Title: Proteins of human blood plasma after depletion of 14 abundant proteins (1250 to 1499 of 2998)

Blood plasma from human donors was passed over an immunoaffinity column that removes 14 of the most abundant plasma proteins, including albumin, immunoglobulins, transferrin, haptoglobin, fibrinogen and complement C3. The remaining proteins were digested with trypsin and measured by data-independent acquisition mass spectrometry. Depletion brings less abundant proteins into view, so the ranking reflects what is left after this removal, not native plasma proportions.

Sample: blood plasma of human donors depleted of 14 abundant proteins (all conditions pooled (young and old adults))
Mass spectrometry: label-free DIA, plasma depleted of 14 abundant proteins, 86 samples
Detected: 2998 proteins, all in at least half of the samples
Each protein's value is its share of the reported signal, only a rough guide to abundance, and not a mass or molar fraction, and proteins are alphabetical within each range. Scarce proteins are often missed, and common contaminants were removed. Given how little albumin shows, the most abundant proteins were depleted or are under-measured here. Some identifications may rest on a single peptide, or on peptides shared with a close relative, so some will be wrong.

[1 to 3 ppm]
gene,protein_name
ADAMTS8,A disintegrin and metalloproteinase with thrombospondin motifs 8
ADGRG2,Adhesion G-protein coupled receptor G2
ADGRL2,Adhesion G protein-coupled receptor L2
AK2,"Adenylate kinase 2, mitochondrial"
AKAP12,A-kinase anchor protein 12
AKR1C2,Aldo-keto reductase family 1 member C2
ALDH16A1,Aldehyde dehydrogenase family 16 member A1
ALDH9A1,4-trimethylaminobutyraldehyde dehydrogenase
ANXA7,Annexin A7
AP1B1,AP-1 complex subunit beta-1
APBB1IP,Amyloid beta A4 precursor protein-binding family B member 1-interacting protein
ARHGDIA,Rho GDP-dissociation inhibitor 1
ARSA,Arylsulfatase A
ASAH2,Neutral ceramidase
AZU1,Azurocidin
B3GNT7,"UDP-GlcNAc:betaGal beta-1,3-N-acetylglucosaminyltransferase 7"
BID,BH3-interacting domain death agonist
BMP1,Bone morphogenetic protein 1
BOC,Brother of CDO
BPNT2,"Golgi-resident adenosine 3',5'-bisphosphate 3'-phosphatase"
C16orf89,UPF0764 protein C16orf89
CAB39,Calcium-binding protein 39
CANT1,Soluble calcium-activated nucleotidase 1
CAPG,Macrophage-capping protein
CASS4,Cas scaffolding protein family member 4
CBR3,Carbonyl reductase [NADPH] 3
CCN2,CCN family member 2
CD151,CD151 antigen
CD276,CD276 antigen
CD33,Myeloid cell surface antigen CD33
CD86,T-lymphocyte activation antigen CD86
CES2,Cocaine esterase
CHST15,Carbohydrate sulfotransferase 15
CHST3,Carbohydrate sulfotransferase 3
CLEC14A,C-type lectin domain family 14 member A
CNDP2,Cytosolic non-specific dipeptidase
CNRIP1,CB1 cannabinoid receptor-interacting protein 1
CNTN6,Contactin-6
COL11A2,Collagen alpha-2(XI) chain
COPB2,Coatomer subunit beta'
CPA2,Carboxypeptidase A2
CREG1,Protein CREG1
CRELD1,Protein disulfide isomerase CRELD1
CRLF3,Cytokine receptor-like factor 3
CTSA,Lysosomal protective protein
CTSO,Cathepsin O
CXCL12,Stromal cell-derived factor 1
DARS1,"Aspartate--tRNA ligase, cytoplasmic"
DBNL,Drebrin-like protein
DCHS1,Protocadherin-16
DCXR,L-xylulose reductase
DDI2,Protein DDI1 homolog 2
DLD,"Dihydrolipoyl dehydrogenase, mitochondrial"
DNM2,Dynamin-2
DNPH1,5-hydroxymethyl-dUMP N-hydrolase
DOK3,Docking protein 3
DPP7,Dipeptidyl peptidase 2
DYNLL1/DYNLL2,"Dynein light chain 1, cytoplasmic"
EBI3,Interleukin-27 subunit beta
EEF1G,Elongation factor 1-gamma
EFNB1,Ephrin-B1
EML2,Echinoderm microtubule-associated protein-like 2
EPHA7,Ephrin type-A receptor 7
ERBB3,Receptor tyrosine-protein kinase erbB-3
ERVMER34-1,Endogenous retroviral envelope protein HEMO
EZR,Ezrin
FABP3,"Fatty acid-binding protein, heart"
FAS,Tumor necrosis factor receptor superfamily member 6
FCMR,Immunoglobulin mu Fc receptor
FHOD1,FH1/FH2 domain-containing protein 1
FSCN1,Fascin
FST,Follistatin
FSTL3,Follistatin-related protein 3
GAA,Lysosomal alpha-glucosidase
GALNS,N-acetylgalactosamine-6-sulfatase
GALNT10,Polypeptide N-acetylgalactosaminyltransferase 10
GARS1,Glycine--tRNA ligase
GART,Trifunctional purine biosynthetic protein adenosine-3
GATM,"Glycine amidinotransferase, mitochondrial"
GCNT2,"N-acetyllactosaminide beta-1,6-N-acetylglucosaminyl-transferase"
GFUS,GDP-L-fucose synthase
GGCT,Gamma-glutamylcyclotransferase
GHR,Growth hormone receptor
GLDN,Gliomedin
GLG1,Golgi apparatus protein 1
GLTPD2,Glycolipid transfer protein domain-containing protein 2
GPC1,Glypican-1
GPX4,Phospholipid hydroperoxide glutathione peroxidase GPX4
H1-2,Histone H1.2
H2AC11/H2AC7/H2AC18/…,Histone H2A type 1
HARS1,"Histidine--tRNA ligase, cytoplasmic"
HAVCR2,Hepatitis A virus cellular receptor 2
HEPH,Hephaestin
HK1,Hexokinase-1
HLA-H,"Putative HLA class I histocompatibility antigen, alpha chain H"
HPSE,Heparanase
HSD11B1,11-beta-hydroxysteroid dehydrogenase 1
IGHV5-51,Immunoglobulin heavy variable 5-51
IGKV2-40/IGKV2D-40,Immunoglobulin kappa variable 2-40
IGLV4-60,Immunoglobulin lambda variable 4-60
IL1RL1,Interleukin-1 receptor-like 1
ILF2,Interleukin enhancer-binding factor 2
ILF3,Interleukin enhancer-binding factor 3
INF2,Inverted formin-2
INHBE,Inhibin beta E chain
IQGAP1,Ras GTPase-activating-like protein IQGAP1
ITGA9,Integrin alpha-9
ITGAL,Integrin alpha-L
ITGAV,Integrin alpha-V
ITGB2,Integrin beta-2
ITIH5,Inter-alpha-trypsin inhibitor heavy chain H5
JAG1,Protein jagged-1
KIAA0319L,Dyslexia-associated protein KIAA0319-like protein
KIF2A,Kinesin-like protein KIF2A
LAMA3,Laminin subunit alpha-3
LEPR,Leptin receptor
LFNG,"Beta-1,3-N-acetylglucosaminyltransferase lunatic fringe"
LHPP,Phospholysine phosphohistidine inorganic pyrophosphate phosphatase
LILRB3,Leukocyte immunoglobulin-like receptor subfamily B member 3
LMNA,Prelamin-A/C
LRRC19,Leucine-rich repeat-containing protein 19
LRRC4,Leucine-rich repeat-containing protein 4
LRRC4B,Leucine-rich repeat-containing protein 4B
LXN,Latexin
LY6D,Lymphocyte antigen 6D
LY75,Lymphocyte antigen 75
LYPLA1,Acyl-protein thioesterase 1
MAN2B1,Lysosomal alpha-mannosidase
MAP2K2,Dual specificity mitogen-activated protein kinase kinase 2
MAPK14,Mitogen-activated protein kinase 14
MATN2,Matrilin-2
MB,Myoglobin
MBP,Myelin basic protein
MFAP5,Microfibrillar-associated protein 5
MIA3,Transport and Golgi organization protein 1 homolog
MLYCD,"Malonyl-CoA decarboxylase, mitochondrial"
MOGS,Mannosyl-oligosaccharide glucosidase
MTAP,S-methyl-5'-thioadenosine phosphorylase
MTHFD1,"C-1-tetrahydrofolate synthase, cytoplasmic"
MTTP,Microsomal triglyceride transfer protein large subunit
MXRA8,Matrix remodeling-associated protein 8
MYRF,Myelin regulatory factor
NCAN,Neurocan core protein
NENF,Neudesin
NEXN,Nexilin
NHERF1,Na(+)/H(+) exchange regulatory cofactor NHE-RF1
NME1,Nucleoside diphosphate kinase A
NOTCH4,Neurogenic locus notch homolog protein 4
NPEPPS,Puromycin-sensitive aminopeptidase
NPNT,Nephronectin
NRXN3,Neurexin-3
NT5E,5'-nucleotidase
NTRK3,NT-3 growth factor receptor
NUDT4B/NUDT4,Diphosphoinositol polyphosphate phosphohydrolase NUDT4B
OLFML3,Olfactomedin-like protein 3
OSTF1,Osteoclast-stimulating factor 1
OXSR1,Serine/threonine-protein kinase OSR1
PAK2,Serine/threonine-protein kinase PAK 2
PAXX,Protein PAXX
PBLD,Phenazine biosynthesis-like domain-containing protein
PCBP2,Poly(rC)-binding protein 2
PCDHGC3,Protocadherin gamma-C3
PDIA6,Protein disulfide-isomerase A6
PFKL,"ATP-dependent 6-phosphofructokinase, liver type"
PIP4K2A,Phosphatidylinositol 5-phosphate 4-kinase type-2 alpha
PLAUR,Urokinase plasminogen activator surface receptor
PLCG2,"1-phosphatidylinositol 4,5-bisphosphate phosphodiesterase gamma-2"
PLD3,5'-3' exonuclease PLD3
PLEC,Plectin
PMVK,Phosphomevalonate kinase
PPP1R14A,Protein phosphatase 1 regulatory subunit 14A
PPP2R1A,Serine/threonine-protein phosphatase 2A 65 kDa regulatory subunit A alpha isoform
PRB2,Basic salivary proline-rich protein 2
PREP,Prolyl endopeptidase
PRF1,Perforin-1
PRKAR2B,cAMP-dependent protein kinase type II-beta regulatory subunit
PRSS23,Serine protease 23
PRSS8,Prostasin
PSMB8,Proteasome subunit beta type-8
PSMD9,26S proteasome non-ATPase regulatory subunit 9
PSTPIP2,Proline-serine-threonine phosphatase-interacting protein 2
PTBP1,Polypyrimidine tract-binding protein 1
PYGL,"Glycogen phosphorylase, liver form"
QSOX2,Sulfhydryl oxidase 2
RAB21,Ras-related protein Rab-21
RAB7A,Ras-related protein Rab-7a
RAC1,Ras-related C3 botulinum toxin substrate 1
RAP1BL,Ras-related protein Rap-1b-like protein
REXO2,"Oligoribonuclease, mitochondrial"
RGS6,Regulator of G-protein signaling 6
RHEB,GTP-binding protein Rheb
RNASE6,Ribonuclease K6
ROCK2,Rho-associated protein kinase 2
RPS28,Small ribosomal subunit protein eS28
SCYL2,SCY1-like protein 2
SDC1,Syndecan-1
SEMA3B,Semaphorin-3B
SEMA6A,Semaphorin-6A
SEPTIN2,Septin-2
SERPINE2,Glia-derived nexin
SFTPD,Pulmonary surfactant-associated protein D
SKAP2,Src kinase-associated phosphoprotein 2
SLITRK1,SLIT and NTRK-like protein 1
SMPD1,Sphingomyelin phosphodiesterase
SND1,Staphylococcal nuclease domain-containing protein 1
SNX3,Sorting nexin-3
SNX6,Sorting nexin-6
ST6GALNAC1,"Alpha-N-acetylgalactosaminide alpha-2,6-sialyltransferase 1"
ST8SIA4,"CMP-N-acetylneuraminate-poly-alpha-2,8-sialyltransferase"
STAT5A,Signal transducer and activator of transcription 5A
STK24,Serine/threonine-protein kinase 24
STMN1,Stathmin
STOM,Stomatin
STRAP,Serine-threonine kinase receptor-associated protein
STRN3,Striatin-3
SYTL4,Synaptotagmin-like protein 4
TAGLN,Transgelin
TANGO2,Transport and Golgi organization protein 2 homolog
TAOK1,Serine/threonine-protein kinase TAO1
TARS1,"Threonine--tRNA ligase 1, cytoplasmic"
TBCA,Tubulin-specific chaperone A
TBCB,Tubulin-folding cofactor B
TCTN3,Tectonic-3
TFG,Protein TFG
THRAP3,Thyroid hormone receptor-associated protein 3
THSD1,Thrombospondin type-1 domain-containing protein 1
TMEM132A,Transmembrane protein 132A
TMSB4X,Thymosin beta-4
TNFAIP6,Tumor necrosis factor-inducible gene 6 protein
TPP1,Tripeptidyl-peptidase 1
TPP2,Tripeptidyl-peptidase 2
TSN,Translin
TXNDC17,Thioredoxin domain-containing protein 17
UBE2H,Ubiquitin-conjugating enzyme E2 H
UBE2K,Ubiquitin-conjugating enzyme E2 K
UBE2M,NEDD8-conjugating enzyme Ubc12
UBXN1,UBX domain-containing protein 1
UFC1,Ubiquitin-fold modifier-conjugating enzyme 1
UFD1,Ubiquitin recognition factor in ER-associated degradation protein 1
UNC13D,Protein unc-13 homolog D
UROC1,Urocanate hydratase
USP5,Ubiquitin carboxyl-terminal hydrolase 5
VIT,Vitrin
VPS26A,Vacuolar protein sorting-associated protein 26A
VPS35,Vacuolar protein sorting-associated protein 35
VPS4B,Vacuolar protein sorting-associated protein 4B
VTA1,Vacuolar protein sorting-associated protein VTA1 homolog
WAS,Actin nucleation-promoting factor WAS
WIPF1,WAS/WASL-interacting protein family member 1
XYLT2,Xylosyltransferase 2